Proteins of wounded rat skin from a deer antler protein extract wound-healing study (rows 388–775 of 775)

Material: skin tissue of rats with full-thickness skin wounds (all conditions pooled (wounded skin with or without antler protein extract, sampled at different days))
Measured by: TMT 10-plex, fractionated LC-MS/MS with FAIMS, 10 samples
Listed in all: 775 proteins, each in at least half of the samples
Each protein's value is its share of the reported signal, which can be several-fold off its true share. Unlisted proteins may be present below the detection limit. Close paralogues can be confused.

rank,gene,name,amount (ppm),detected in
388,Rps9,40S ribosomal protein S9,310,10/10
389,Phb1,Prohibitin 1,310,10/10
390,Ddost,Dolichyl-diphosphooligosaccharide--protein glycosyltransferase 48 kDa subunit,310,10/10
391,Enpp3,Ectonucleotide pyrophosphatase/phosphodiesterase family member 3,310,10/10
392,RT1-Db1,"Rano class II histocompatibility antigen, D-1 beta chain",310,10/10
393,Psma4,Proteasome subunit alpha type-4,300,10/10
394,Copb1,Coatomer subunit beta,300,10/10
395,Ywhah,14-3-3 protein eta,300,10/10
396,Mvp,Major vault protein,300,10/10
397,Dpysl3,Dihydropyrimidinase-related protein 3,300,10/10
398,Etfb,Electron transfer flavoprotein subunit beta,300,10/10
399,Cavin1,Caveolae-associated protein 1,300,10/10
400,Dctn1,Dynactin subunit 1,290,10/10
401,Klkb1,Plasma kallikrein,290,10/10
402,Sar1a,Inorganic diphosphatase,290,10/10
403,Capza2,F-actin-capping protein subunit alpha-2,290,10/10
404,Itgb2,Integrin beta,290,10/10
405,Eprs,Glutamyl-tRNA synthetase,290,10/10
406,RT1-A1,"RT1 class Ia, locus A1",290,10/10
407,Tpm1,Alpha-tropomyosin 3,290,10/10
408,Rab2a,Ras-related protein Rab-2A,290,10/10
409,Fabp9,Fatty acid-binding protein 9,280,10/10
410,Hk1,Hexokinase-1,280,10/10
411,Psmd14,26S proteasome regulatory subunit RPN11,280,10/10
412,Mup4,Major urinary protein 4,280,10/10
413,Oat,"Ornithine aminotransferase, mitochondrial",280,10/10
414,Mir100hgl,Glyceraldehyde-3-phosphate dehydrogenase,280,10/10
415,Pcna,Proliferating cell nuclear antigen,280,10/10
416,Gpx3,Glutathione peroxidase,280,10/10
417,Mcpt1,Mast cell protease 1,280,10/10
418,Ogn,Mimecan,280,10/10
419,Apob,Apolipoprotein B-100,280,10/10
420,Dbi,Acyl-CoA-binding protein,280,10/10
421,Cox6c2,Cytochrome c oxidase subunit 6C-2,280,10/10
422,Set,Protein SET,280,10/10
423,Ak3,"GTP:AMP phosphotransferase AK3, mitochondrial",280,10/10
424,Ppic,Peptidyl-prolyl cis-trans isomerase,270,10/10
425,Ddx39b,Spliceosome RNA helicase Ddx39b,270,10/10
426,Snd1,Staphylococcal nuclease domain-containing protein 1,270,10/10
427,Eif4e,Eukaryotic translation initiation factor 4E,270,10/10
428,Cct4,T-complex protein 1 subunit delta,270,10/10
429,C4,Complement C4,270,10/10
430,Ppib,Peptidyl-prolyl cis-trans isomerase B,270,10/10
431,Suclg1,Succinate--CoA ligase,260,10/10
432,Prpf19,Pre-mRNA-processing factor 19,260,10/10
433,Naga,Alpha-N-acetylgalactosaminidase,260,10/10
434,Ddb1,DNA damage-binding protein 1,260,10/10
435,Rpl10,Large ribosomal subunit protein uL16,260,10/10
436,Lmnb2,Lamin B2,260,10/10
437,Ctsg,Cathepsin G,260,10/10
438,Pon1,Serum paraoxonase/arylesterase 1,250,10/10
439,Klk6,"Kallikrein 6, isoform CRA_a",250,10/10
440,Apcs,Serum amyloid P-component,250,10/10
441,Pgm1,Phosphoglucomutase-1,250,10/10
442,Capn2,Calpain-2 catalytic subunit,250,10/10
443,Lamc1,Laminin subunit gamma 1,250,10/10
444,Ddx1,ATP-dependent RNA helicase DDX1,250,10/10
445,Cav1,Caveolin-1,240,10/10
446,Immt,MICOS complex subunit Mic60,240,10/10
447,Des,Desmin,240,10/10
448,Fscn1,Fascin,240,10/10
449,Itgb1,Integrin beta,240,10/10
450,Anxa11,Annexin,240,10/10
451,Shmt2,Serine hydroxymethyltransferase,240,10/10
452,Tmpo,"Lamina-associated polypeptide 2, isoform beta",240,10/10
453,Cox4i1,"Cytochrome c oxidase subunit 4 isoform 1, mitochondrial",230,10/10
454,Dars1,"Aspartate--tRNA ligase, cytoplasmic",230,10/10
455,Rpl31l2,Large ribosomal subunit protein eL31,230,10/10
456,Farsb,Phenylalanyl-tRNA synthetase beta subunit,230,10/10
457,Aars1,"Alanine--tRNA ligase, cytoplasmic",230,10/10
458,Gss,Glutathione synthetase,230,10/10
459,Aldh7a1,Alpha-aminoadipic semialdehyde dehydrogenase,230,10/10
460,Eif4g1,"Eukaryotic translation initiation factor 4 gamma, 1",220,10/10
461,Rangap1,Ran GTPase-activating protein 1,220,10/10
462,LOC100362366,40S ribosomal protein S17,220,10/10
463,Comt,Catechol O-methyltransferase,220,10/10
464,Rpl18,Large ribosomal subunit protein eL18,220,10/10
465,Ruvbl1,RuvB-like 1,220,10/10
466,Tchh,Trichohyalin,220,10/10
467,Ambp,Protein AMBP,220,10/10
468,Atp2a2,Sarcoplasmic/endoplasmic reticulum calcium ATPase 2,220,10/10
469,Rps5,40S ribosomal protein S5,220,10/10
470,Serpina6,Corticosteroid-binding globulin,220,10/10
471,Myo1c,Unconventional myosin-Ic,220,10/10
472,Sf3b3,"Splicing factor 3b, subunit 3",210,10/10
473,Aebp1,Adipocyte enhancer-binding protein 1,210,10/10
474,Rptn,Repetin,210,10/10
475,Glod4,Glyoxalase domain-containing protein 4,210,10/10
476,Tbca,Tubulin-specific chaperone A,210,10/10
477,St13,Hsc70-interacting protein,210,10/10
478,Gnb4,Guanine nucleotide-binding protein subunit beta-4,210,10/10
479,Acadl,"Long-chain specific acyl-CoA dehydrogenase, mitochondrial",210,10/10
480,Myl6,Myl6 protein,210,10/10
481,H2afv,Histone H2A,200,10/10
482,Psma2,Proteasome subunit alpha type-2,200,10/10
483,F13a1,Coagulation factor XIII A chain,200,10/10
484,Txn,Thioredoxin,200,10/10
485,Atp5f1c,"ATP synthase F(1) complex subunit gamma, mitochondrial",200,10/10
486,C8b,Complement component C8 beta chain,200,10/10
487,Aco1,Citrate hydro-lyase,200,10/10
488,Mat2a,S-adenosylmethionine synthase,200,10/10
489,Krt85,Keratin 85,200,10/10
490,Pgm3,Phosphoacetylglucosamine mutase,200,10/10
491,Tpp2,Tripeptidyl-peptidase 2,200,10/10
492,Ptpn6,Tyrosine-protein phosphatase non-receptor type 6,200,10/10
493,Stat1,Signal transducer and activator of transcription,200,10/10
494,Sorbs2,Sorbin and SH3 domain-containing protein 2,200,10/10
495,H1-1,Histone H1.1,200,10/10
496,Pkp1,Plakophilin 1,190,10/10
497,Camp,Cathelicidin antimicrobial peptide,190,10/10
498,Sars1,"Serine--tRNA ligase, cytoplasmic",190,10/10
499,Hars,"Histidine--tRNA ligase, cytoplasmic",190,10/10
500,Eif3h,Eukaryotic translation initiation factor 3 subunit H,190,10/10
501,Dnajc13,DnaJ heat shock protein family (Hsp40) member C13,190,10/10
502,Gcn1,GCN1 activator of EIF2AK4,190,10/10
503,Aldh9a1,4-trimethylaminobutyraldehyde dehydrogenase,190,10/10
504,Fdps,Farnesyl pyrophosphate synthase,190,10/10
505,LOC103692829,60S ribosomal protein L9,190,10/10
506,Arl6ip5,PRA1 family protein,190,10/10
507,Sept8,Septin,190,10/10
508,Sh3bgrl3,SH3 domain-binding glutamic acid-rich-like protein 3,180,10/10
509,Me1,Malic enzyme,180,10/10
510,Ngp,Neutrophilic granule protein,180,10/10
511,Rexo2,"Oligoribonuclease, mitochondrial",180,10/10
512,Anxa3,Annexin A3,180,10/10
513,Picalm,Clathrin-assembly lymphoid myeloid leukemia protein,180,10/10
514,Gstm2,Glutathione S-transferase Mu 2,180,10/10
515,Cbr3,Carbonyl reductase [NADPH] 3,170,10/10
516,Gpx1,Glutathione peroxidase 1,170,10/10
517,Tnn,Tenascin N,170,10/10
518,Mapre1,Microtubule-associated protein RP/EB family member 1,170,10/10
519,Psmb1,Proteasome subunit beta type-1,170,10/10
520,Actbl2,"Actin, beta-like 2",170,10/10
521,Psmc2,26S proteasome AAA-ATPase subunit RPT1,170,10/10
522,Ctnna1,Catenin alpha 1,170,10/10
523,Ccn4,CCN family member 4,170,10/10
524,Apoa4,Apolipoprotein A-IV,160,10/10
525,Myl11,Myosin regulatory light chain 11,160,10/10
526,Dhx9,DEAH box protein 9,160,10/10
527,Serpinb12,Serpin family B member 12,160,10/10
528,Pcolce,Procollagen C-endopeptidase enhancer 1,160,10/10
529,Rpl4,60S ribosomal protein L4,160,10/10
530,Serbp1,SERPINE1 mRNA-binding protein 1,160,10/10
531,Ass1,Argininosuccinate synthase,160,10/10
532,Hnrnpul2,Heterogeneous nuclear ribonucleoprotein U-like 2,160,10/10
533,F1M7H3,Uncharacterized protein,160,10/10
534,Plbd1,Phospholipase B-like 1,160,10/10
535,Hexb,Beta-hexosaminidase subunit beta,160,10/10
536,Rdx,Radixin,150,10/10
537,Mtap,S-methyl-5'-thioadenosine phosphorylase,150,10/10
538,Ikbip,Inhibitor of nuclear factor kappa-B kinase-interacting protein,150,10/10
539,P3h1,Prolyl 3-hydroxylase 1,150,10/10
540,Dld,"Dihydrolipoyl dehydrogenase, mitochondrial",150,10/10
541,Psma7,Proteasome subunit alpha type-7,150,10/10
542,Gpd1,"Glycerol-3-phosphate dehydrogenase [NAD(+)], cytoplasmic",150,10/10
543,Sri,LOC683667 protein,150,10/10
544,Dync1li1,Dynein light intermediate chain,150,10/10
545,Arf4,ADP-ribosylation factor 4,150,10/10
546,Dlat,"Dihydrolipoyllysine-residue acetyltransferase component of pyruvate dehydrogenase complex, mitochondrial",150,10/10
547,Myh2,Myosin heavy chain 2,150,10/10
548,Azgp1,"Alpha-2-glycoprotein 1, zinc",150,10/10
549,Gna13,Guanine nucleotide-binding protein subunit alpha-13,150,10/10
550,Actr1a,Alpha-centractin,150,10/10
551,Gstp1,Glutathione S-transferase P,150,10/10
552,Ddx39a,ATP-dependent RNA helicase DDX39A,150,10/10
553,Lad1,Ladinin-1,140,10/10
554,Aldh18a1,Delta-1-pyrroline-5-carboxylate synthase,140,10/10
555,Erp29,Endoplasmic reticulum resident protein 29,140,10/10
556,Krt73,"Keratin, type II cytoskeletal 73",140,10/10
557,Rcc2,Regulator of chromosome condensation 2,140,10/10
558,P4ha2,Procollagen-proline 4-dioxygenase,140,10/10
559,Thbs1,Thrombospondin 1,140,10/10
560,Reep5,Receptor expression-enhancing protein 5,140,10/10
561,Eif3i,Eukaryotic translation initiation factor 3 subunit I,140,10/10
562,Vtn,Vitronectin,140,10/10
563,Ap1b1,AP complex subunit beta,140,10/10
564,Tecr,Very-long-chain enoyl-CoA reductase,140,10/10
565,C2,C3/C5 convertase,140,10/10
566,Cfi,Complement factor I,140,10/10
567,Psmd11,26S proteasome non-ATPase regulatory subunit 11,140,10/10
568,P20767,Ig lambda-2 chain C region,140,10/10
569,C4bpa,C4b-binding protein alpha chain,140,10/10
570,Atp5mf,"ATP synthase F(0) complex subunit f, mitochondrial",130,10/10
571,Nid1,Nidogen-1,130,10/10
572,Ndufa13,Complex I-B16.6,130,10/10
573,Kb15,Type II keratin Kb15,130,10/10
574,Blvra,Biliverdin reductase A,130,10/10
575,Hadhb,"Trifunctional enzyme subunit beta, mitochondrial",130,10/10
576,Mapk3,Mitogen-activated protein kinase 3,130,10/10
577,Maoa,Amine oxidase [flavin-containing] A,130,10/10
578,Capza1,F-actin-capping protein subunit alpha-1,130,10/10
579,Pdcd6,Programmed cell death protein 6,130,10/10
580,Cat,Catalase,130,10/10
581,Pgm2,Pgm2 protein,130,10/10
582,Uggt1,UDP-glucose:glycoprotein glucosyltransferase 1,130,10/10
583,Hsd17b4,Peroxisomal multifunctional enzyme type 2,130,10/10
584,Uso1,General vesicular transport factor p115,130,10/10
585,Rab14,Ras-related protein Rab-14,120,10/10
586,Flnc,Filamin-C,120,10/10
587,Ranbp2,RAN-binding protein 2,120,10/10
588,Agt,Angiotensinogen,120,10/10
589,Parp1,Poly [ADP-ribose] polymerase 1,120,10/10
590,Btf3,Transcription factor BTF3,120,10/10
591,Bsg,Basigin,120,10/10
592,Prdx4,Peroxiredoxin-4,120,10/10
593,Glo1,Lactoylglutathione lyase,120,10/10
594,Niban2,Protein Niban 2,120,10/10
595,Phb2,Prohibitin,120,10/10
596,Qars1,Glutamine--tRNA ligase,120,10/10
597,Atp2b1,Plasma membrane calcium-transporting ATPase 1,120,10/10
598,Gsdmc,Gasdermin-C,120,10/10
599,Cyc1,Cytochrome c-1,120,10/10
600,Pgam2,Phosphoglycerate mutase 2,120,10/10
601,Gm2a,GM2 ganglioside activator,120,10/10
602,Rlc-a,Myosin regulatory light chain RLC-A,120,10/10
603,Ptpn1,Tyrosine-protein phosphatase non-receptor type 1,120,10/10
604,Parva,Alpha-parvin,120,10/10
605,Endou,Poly(U)-specific endoribonuclease,110,10/10
606,Tpt1,Translationally-controlled tumor protein,110,10/10
607,Ranbp1,RAN-binding protein 1,110,10/10
608,Orm1,Alpha-1-acid glycoprotein,110,10/10
609,Anxa7,Annexin,110,10/10
610,Cycs,"Cytochrome c, somatic",110,10/10
611,LOC134480898,Glyceraldehyde-3-phosphate dehydrogenase,110,10/10
612,Vars1,Valine--tRNA ligase,110,10/10
613,Psmd3,"Proteasome (Prosome, macropain) 26S subunit, non-ATPase, 3",110,10/10
614,AABR07048397.1,RRM domain-containing protein,110,10/10
615,Mthfd1,"C-1-tetrahydrofolate synthase, cytoplasmic",110,10/10
616,Ifi47,Interferon gamma-inducible protein 47,110,10/10
617,Dnajb11,DnaJ homolog subfamily B member 11,110,10/10
618,Acly,ATP-citrate synthase,110,10/10
619,Vdac3,Voltage-dependent anion-selective channel protein 3,110,10/10
620,Erap1,Aminopeptidase,110,10/10
621,Ptk7,Protein tyrosine kinase 7,100,10/10
622,Mx1,Interferon-induced GTP-binding protein Mx1,100,10/10
623,Coro7,Coronin-7,100,10/10
624,Serpina10,Protein Z-dependent protease inhibitor,100,10/10
625,Nt5e,Ecto-5'-nucleotidase,100,10/10
626,Dsc1,Desmocollin 1,100,10/10
627,Sun2,Sad1 and UNC84 domain-containing 2,99,10/10
628,Myof,Myoferlin,99,10/10
629,Psmd1,26S proteasome non-ATPase regulatory subunit 1,99,10/10
630,Evpl,Envoplakin,97,10/10
631,Tpr,Nucleoprotein TPR,97,10/10
632,Lbr,Delta(14)-sterol reductase LBR,97,10/10
633,Tpp1,Tripeptidyl-peptidase 1,96,10/10
634,Casp6,Caspase-6,96,10/10
635,Tars1,"Threonine--tRNA ligase 1, cytoplasmic",96,10/10
636,Eif3j,Eukaryotic translation initiation factor 3 subunit J,95,10/10
637,Kng1,Kininogen-1,95,10/10
638,Rhog,Ras homolog family member G,95,10/10
639,Hba-a3,Alpha globin,94,10/10
640,Kyat1,"Cysteine conjugate-beta lyase 1, isoform CRA_a",94,10/10
641,Ehd1,EH domain-containing protein 1,92,10/10
642,C1s,Complement C1s subcomponent,92,10/10
643,Osbp,Oxysterol-binding protein,92,10/10
644,Upf1,,92,10/10
645,Rbp4,Retinol-binding protein 4,92,10/10
646,Lamb1,Laminin subunit beta 1,91,10/10
647,Ckb,Creatine kinase B-type,91,10/10
648,Fbl,rRNA 2'-O-methyltransferase fibrillarin,91,10/10
649,Tgm1,Protein-glutamine gamma-glutamyltransferase K,90,10/10
650,Pspc1,Paraspeckle component 1,89,10/10
651,Ugt1a8,UDP-glucuronosyltransferase,88,10/10
652,Ppl,Periplakin,87,10/10
653,Atp5pb,"ATP synthase peripheral stalk subunit b, mitochondrial",86,10/10
654,Sparc,SPARC,86,10/10
655,Smc3,Structural maintenance of chromosomes protein,85,10/10
656,LOC103689954,Ectonucleoside triphosphate diphosphohydrolase 1,84,10/10
657,Mydgf,Myeloid-derived growth factor,84,10/10
658,Cybb,Cytochrome b-245 beta chain,84,10/10
659,Acadvl,"Acyl-Coenzyme A dehydrogenase, very long chain",84,10/10
660,Ces1d,Carboxylic ester hydrolase,84,10/10
661,Crabp2,Cellular retinoic acid-binding protein 2,83,10/10
662,Serpina4,"Serine (Or cysteine) proteinase inhibitor, clade A (Alpha-1 antiproteinase, antitrypsin), member 4",82,10/10
663,Sucla2,Succinate--CoA ligase,81,10/10
664,Raly,RALY heterogeneous nuclear ribonucleoprotein,80,10/10
665,Nup93,Nuclear pore complex protein Nup93,80,10/10
666,Ssr4,Translocon-associated protein subunit delta,79,10/10
667,Ywhaq,14-3-3 protein theta,78,10/10
668,C7,Complement C7,77,10/10
669,Ada,Adenosine deaminase,77,10/10
670,Fmod,Fibromodulin,76,10/10
671,Spon1,F-spondin,75,10/10
672,Fkbp9,Peptidyl-prolyl cis-trans isomerase FKBP9,74,10/10
673,Dab2,Disabled homolog 2,73,10/10
674,Psma3,Proteasome subunit alpha type-3,73,10/10
675,Nln,"Neurolysin, mitochondrial",73,10/10
676,Pebp1,Phosphatidylethanolamine-binding protein 1,72,10/10
677,Cpq,Carboxypeptidase Q,70,10/10
678,Nars,Asparagine--tRNA ligase,69,10/10
679,P01836,"Ig kappa chain C region, A allele",69,9/10
680,Twf1,Twinfilin-1,69,10/10
681,Krt27,"Keratin, type I cytoskeletal 27",67,10/10
682,Psmd5,26S proteasome non-ATPase regulatory subunit 5,67,10/10
683,Ech1,"Delta(3,5)-Delta(2,4)-dienoyl-CoA isomerase, mitochondrial",67,10/10
684,Sh3gl1,Endophilin-A2,67,10/10
685,Hnrnpm,Heterogeneous nuclear ribonucleoprotein M,66,10/10
686,Ndufs3,Complex I-30kD,66,10/10
687,Idh1,Isocitrate dehydrogenase [NADP] cytoplasmic,66,10/10
688,Pfkp,ATP-dependent 6-phosphofructokinase,65,10/10
689,Serpind1,Heparin cofactor 2,65,10/10
690,Il1rap,Interleukin-1 receptor accessory protein,65,10/10
691,Psmc6,"Proteasome 26S subunit, ATPase 6",63,10/10
692,Dctn2,Dynactin subunit 2,63,10/10
693,G3V9J1,Uncharacterized protein,63,10/10
694,Pgk2,Phosphoglycerate kinase,61,10/10
695,Rtcb,RNA-splicing ligase RtcB homolog,61,10/10
696,Hal,Histidine ammonia-lyase,61,10/10
697,Fuca1,Alpha-L-fucosidase,60,10/10
698,Serpinb6a,"Serine (Or cysteine) peptidase inhibitor, clade B, member 6a",59,10/10
699,Adk,Adenosine kinase,58,10/10
700,Dbnl,Drebrin-like protein,58,10/10
701,Iars,Isoleucyl-tRNA synthetase,58,10/10
702,Pygl,"Glycogen phosphorylase, liver form",57,10/10
703,Lamp1,Lysosome-associated membrane glycoprotein 1,57,10/10
704,Acsl1,Long-chain-fatty-acid--CoA ligase 1,57,10/10
705,Actn2,Actinin alpha 2,56,10/10
706,Vcl,Metavinculin,56,10/10
707,Xpnpep1,Xaa-Pro aminopeptidase 1,55,10/10
708,C8g,Complement C8 gamma chain,55,10/10
709,Aoc3,Amine oxidase [copper-containing] 3,54,10/10
710,Esd,S-formylglutathione hydrolase,54,10/10
711,Myl1,"Myosin light chain 1/3, skeletal muscle isoform",52,10/10
712,Ecm1,Extracellular matrix protein 1,51,10/10
713,Pkp3,Plakophilin 3,50,10/10
714,Csk,Tyrosine-protein kinase CSK,50,10/10
715,Tubb3,Tubulin beta-3 chain,49,10/10
716,Ggct,Gamma-glutamylcyclotransferase,49,10/10
717,Gpld1,Glycosyl-phosphatidylinositol-specific phospholipase D,49,10/10
718,Sacm1l,Phosphatidylinositol-3-phosphatase SAC1,49,10/10
719,Prpf8,"Pre-mRNA processing factor 8, isoform CRA_a",49,10/10
720,Fgl2,Fibrinogen-like 2,48,10/10
721,Tubb2a,Tubulin beta-2A chain,48,10/10
722,Prep,Prolyl endopeptidase,47,10/10
723,Usp5,Ubiquitin carboxyl-terminal hydrolase,47,10/10
724,LOC100912604,Spermidine synthase,47,10/10
725,Snrnp200,U5 small nuclear ribonucleoprotein 200 kDa helicase,46,10/10
726,Atic,Bifunctional purine biosynthesis protein ATIC,46,10/10
727,Glul,Glutamine synthetase,45,10/10
728,Dpp3,Dipeptidyl peptidase 3,45,10/10
729,Cct6b,"Chaperonin containing Tcp1, subunit 6B (Zeta 2)",45,10/10
730,Hk2,Hexokinase-2,44,10/10
731,Napa,Alpha-soluble NSF attachment protein,43,10/10
732,Fam98a,Protein FAM98A,43,10/10
733,Krt75,"Keratin, type II cytoskeletal 75",43,10/10
734,Numa1,Nuclear mitotic apparatus protein 1,43,10/10
735,Eif3l,"Eukaryotic translation initiation factor 3, subunit 6 interacting protein",42,10/10
736,Vcan,Versican core protein,42,10/10
737,Serpinb2,Plasminogen activator inhibitor 2 type A,42,10/10
738,Efemp1,EGF-containing fibulin-like extracellular matrix protein 1,41,10/10
739,Mrc2,C-type mannose receptor 2,41,10/10
740,Wars,Tryptophanyl-tRNA synthetase,40,10/10
741,Suclg2,Succinate--CoA ligase,40,10/10
742,P20762,Ig gamma-2C chain C region,39,10/10
743,Col4a2,Collagen type IV alpha 2 chain,39,10/10
744,Yars1,"Tyrosine--tRNA ligase, cytoplasmic",38,10/10
745,Spta1,"Spectrin, alpha, erythrocytic 1",38,10/10
746,Dmkn,Dermokine,37,10/10
747,Rars1,"Arginine--tRNA ligase, cytoplasmic",36,10/10
748,Ralb,Small monomeric GTPase,36,10/10
749,Ifit1bl,Interferon-induced protein with tetratricopeptide repeats 1B-like,35,10/10
750,Arhgap1,Rho GTPase-activating protein 1,35,10/10
751,A0A0G2K290,Ig-like domain-containing protein,35,10/10
752,Gale,UDP-glucose 4-epimerase,35,10/10
753,Hmox1,Heme oxygenase 1,34,10/10
754,Plxnb2,Plexin B2,34,10/10
755,Snx5,Sorting nexin-5,33,10/10
756,Gmfg,Glia maturation factor,33,10/10
757,Ptgis,Prostacyclin synthase,32,10/10
758,Dync1li2,Dynein light intermediate chain,32,10/10
759,Adss,Adenylosuccinate synthetase isozyme 2,31,10/10
760,Psmb4,Proteasome subunit beta,31,10/10
761,Pck2,Phosphoenolpyruvate carboxykinase (GTP),29,10/10
762,Emilin1,Elastin microfibril interfacer 1,29,10/10
763,Sept7,Septin,28,10/10
764,Fam83h,"Family with sequence similarity 83, member H",27,10/10
765,Sec23a,Protein transport protein SEC23,26,10/10
766,Sptbn1,Spectrin beta chain,25,10/10
767,Sfxn1,Sideroflexin-1,25,10/10
768,Dera,2-deoxy-D-ribose 5-phosphate aldolase,25,10/10
769,Acaa2,"3-ketoacyl-CoA thiolase, mitochondrial",23,10/10
770,Kars1,Lysine--tRNA ligase,22,10/10
771,Cyfip1,Cytoplasmic FMR1-interacting protein,20,10/10
772,Krt13,"Keratin, type I cytoskeletal 13",20,10/10
773,Cd44,CD44 antigen,19,10/10
774,Krt82,Keratin 82,18,10/10
775,Selenbp1,Methanethiol oxidase,16,8/10